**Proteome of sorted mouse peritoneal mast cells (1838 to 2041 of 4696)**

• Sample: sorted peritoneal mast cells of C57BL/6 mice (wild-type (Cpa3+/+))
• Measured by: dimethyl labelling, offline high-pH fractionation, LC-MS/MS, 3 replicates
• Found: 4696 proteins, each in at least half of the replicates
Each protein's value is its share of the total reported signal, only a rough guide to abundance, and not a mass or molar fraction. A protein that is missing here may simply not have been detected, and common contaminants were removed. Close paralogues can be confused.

1838. Zc3hav1; 28 ppm
1839. Snrpg; 28 ppm
1840. Uqcrb; 28 ppm
1841. Rraga/Rragb; 28 ppm
1842. Papss1; 28 ppm
1843. Bag6; 28 ppm
1844. Xab2; 28 ppm
1845. Sh3glb1; 28 ppm
1846. Bzw2; 28 ppm
1847. Uchl5; 28 ppm
1848. Creb1; 28 ppm
1849. Drap1; 28 ppm
1850. Washc5; 28 ppm
1851. Supt6h; 28 ppm
1852. Dazap1; 28 ppm
1853. Fdps; 28 ppm
1854. Tcirg1; 28 ppm
1855. Ncbp1; 28 ppm
1856. Arhgap9; 28 ppm
1857. Npc1; 28 ppm
1858. Tbl1xr1; 28 ppm
1859. Qki; 28 ppm
1860. Rnaseh2b; 28 ppm
1861. Tap1; 28 ppm
1862. Cul4b; 28 ppm
1863. Cd9; 28 ppm
1864. Trim12c; 28 ppm
1865. Serpinb8; 28 ppm
1866. Acp6; 27 ppm
1867. Ptpn12; 27 ppm
1868. Wdr91; 27 ppm
1869. Ogt; 27 ppm
1870. Nr3c1; 27 ppm
1871. Rbpj; 27 ppm
1872. Ifitm3; 27 ppm
1873. Actn3; 27 ppm
1874. Milr1; 27 ppm
1875. Creld2; 27 ppm
1876. Usp24; 27 ppm
1877. Irgq; 27 ppm
1878. Ptrhd1; 27 ppm
1879. Dpp4; 27 ppm
1880. Hgs; 27 ppm
1881. Map1s; 27 ppm
1882. Dynlrb1; 27 ppm
1883. Rab8b; 27 ppm
1884. Timm9; 27 ppm
1885. Surf4; 27 ppm
1886. Ubash3b; 27 ppm
1887. Scfd1; 27 ppm
1888. Dnase2; 27 ppm
1889. Prrc1; 27 ppm
1890. Trnt1; 27 ppm
1891. Rreb1; 27 ppm
1892. Fmo2; 27 ppm
1893. Cpt2; 27 ppm
1894. Tmem33; 27 ppm
1895. Crk; 26 ppm
1896. Snf8; 26 ppm
1897. Ndufs7; 26 ppm
1898. Adpgk; 26 ppm
1899. Oxsm; 26 ppm
1900. Ppp1r9b; 26 ppm
1901. F5; 26 ppm
1902. Txnrd1; 26 ppm
1903. Ikbkg; 26 ppm
1904. Cops7a; 26 ppm
1905. Aifm2; 26 ppm
1906. Actr3b; 26 ppm
1907. Tex264; 26 ppm
1908. Sumf1; 26 ppm
1909. Get3; 26 ppm
1910. Ktn1; 26 ppm
1911. Tsg101; 26 ppm
1912. Sympk; 26 ppm
1913. Atxn2l; 26 ppm
1914. Septin1; 26 ppm
1915. Pabpc4; 26 ppm
1916. Cd14; 26 ppm
1917. Rab37; 26 ppm
1918. Cyba; 26 ppm
1919. Cstf3; 26 ppm
1920. Rheb; 26 ppm
1921. Sel1l; 26 ppm
1922. Mpeg1; 26 ppm
1923. Plbd1; 26 ppm
1924. Dguok; 26 ppm
1925. Nme1; 26 ppm
1926. Tp53bp1; 26 ppm
1927. Trex1; 26 ppm
1928. Kpna4; 26 ppm
1929. Arfip1; 25 ppm
1930. Tra2b; 25 ppm
1931. Stx4; 25 ppm
1932. Commd7; 25 ppm
1933. Pctp; 25 ppm
1934. Polr2e; 25 ppm
1935. Dnajc10; 25 ppm
1936. Srsf10; 25 ppm
1937. Ripk1; 25 ppm
1938. Mcts1; 25 ppm
1939. Cfp; 25 ppm
1940. Acot13; 25 ppm
1941. Ankrd27; 25 ppm
1942. Phpt1; 25 ppm
1943. Tmcc1; 25 ppm
1944. Gabpa; 25 ppm
1945. Diaph2; 25 ppm
1946. Cdkn2aip; 25 ppm
1947. Cd37; 25 ppm
1948. Arhgap15; 25 ppm
1949. Abhd16a; 25 ppm
1950. Gas7; 25 ppm
1951. Alg5; 25 ppm
1952. Exosc6; 25 ppm
1953. Hsd11b1; 25 ppm
1954. Ifi35; 25 ppm
1955. Ppa2; 25 ppm
1956. Eefsec; 25 ppm
1957. Timm8a1; 25 ppm
1958. Lama5; 25 ppm
1959. Tsc22d4; 25 ppm
1960. Akap8; 25 ppm
1961. Eno2; 25 ppm
1962. Cnn3; 25 ppm
1963. Trip11; 25 ppm
1964. Pycr2; 24 ppm
1965. Cbx5; 24 ppm
1966. Nifk; 24 ppm
1967. Aprt; 24 ppm
1968. Grpel1; 24 ppm
1969. Mbnl1; 24 ppm
1970. Gimap7; 24 ppm
1971. Fcgr2; 24 ppm
1972. Tomm40; 24 ppm
1973. Cbr2; 24 ppm
1974. Sumo1; 24 ppm
1975. Sdf2l1; 24 ppm
1976. Parvg; 24 ppm
1977. Fyb1; 24 ppm
1978. Becn1; 24 ppm
1979. Gmip; 24 ppm
1980. Septin6; 24 ppm
1981. Cmpk2; 24 ppm
1982. H6pd; 24 ppm
1983. Ppat; 24 ppm
1984. Hpx; 24 ppm
1985. Cdk5rap3; 24 ppm
1986. Os9; 24 ppm
1987. Slc4a1; 24 ppm
1988. Rer1; 24 ppm
1989. Rpa1; 24 ppm
1990. Golim4; 24 ppm
1991. Gls; 24 ppm
1992. Mtx2; 23 ppm
1993. Cux1; 23 ppm
1994. Oxr1; 23 ppm
1995. Ubqln2; 23 ppm
1996. Larp7; 23 ppm
1997. Ndufb3; 23 ppm
1998. Tmem109; 23 ppm
1999. Nae1; 23 ppm
2000. Csnk2a1; 23 ppm
2001. Dlgap4; 23 ppm
2002. Ppp5c; 23 ppm
2003. Nxf1; 23 ppm
2004. Rbm17; 23 ppm
2005. Ifi30; 23 ppm
2006. Tmed4; 23 ppm
2007. Ppp2cb; 23 ppm
2008. Wwp2; 23 ppm
2009. Pmpcb; 23 ppm
2010. Fcn1; 23 ppm
2011. Ube2d2; 23 ppm
2012. Slc2a1; 23 ppm
2013. Rnasel; 23 ppm
2014. Hdgfl3; 23 ppm
2015. Fmo5; 23 ppm
2016. Mug1; 23 ppm
2017. Katna1; 23 ppm
2018. Vps26b; 23 ppm
2019. Nop2; 23 ppm
2020. Mark2; 23 ppm
2021. Atp6v1d; 23 ppm
2022. Nbas; 23 ppm
2023. Rhot1; 23 ppm
2024. Carm1; 23 ppm
2025. Dis3; 23 ppm
2026. Selenof; 23 ppm
2027. Ociad1; 23 ppm
2028. Sec11a; 23 ppm
2029. Kctd12; 23 ppm
2030. Vps35l; 23 ppm
2031. Smarca2; 23 ppm
2032. Cd48; 23 ppm
2033. Rap2b; 23 ppm
2034. Pld1; 22 ppm
2035. Ube3a; 22 ppm
2036. Gmpr2; 22 ppm
2037. Dbt; 22 ppm
2038. Mob1a/Mob1b; 22 ppm
2039. Nup153; 22 ppm
2040. Adam10; 22 ppm
2041. Surf6; 22 ppm